**Danio rerio Tpm1 protein (tpm1)**

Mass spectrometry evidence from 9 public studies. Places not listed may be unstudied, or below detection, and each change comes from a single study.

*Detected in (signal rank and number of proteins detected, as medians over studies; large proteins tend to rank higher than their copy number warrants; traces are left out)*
- atrium — no. 860 of 5300 (1 study)
- eye — no. 630 of 2700 (1 study)
- larva — no. 480 of 1300 (1 study)
- larval trunk — no. 1000 of 5700 (1 study)
- medulla oblongata — no. 320 of 580 (1 study)
- gut — no. 310 of 480 (1 study)
- tectum and habenula — no. 470 of 720 (1 study)
- ventricle — no. 1500 of 5000 (1 study)
- embryo — no. 1600 of 3800 (1 study)
- liver — no. 1800 of 3000 (2 studies, 68 to 3500)

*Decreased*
- eif2b3 knockout vs wild type [deyolked whole zebrafish larvae]: 1.4-fold (n=3)